Title: Danio rerio nt5dc1 – 5-nucleotidase domain containing 1

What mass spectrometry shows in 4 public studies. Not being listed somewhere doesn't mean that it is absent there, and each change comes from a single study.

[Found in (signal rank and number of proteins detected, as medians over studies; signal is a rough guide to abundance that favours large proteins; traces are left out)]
* larva; #2600 of 6000 (1 study)
* sperm; #2300 of 4700 (1 study)
* atrium; #3000 of 5300 (1 study)
* larval trunk; #3600 of 5700 (1 study)
* ventricle; #3500 of 5000 (1 study)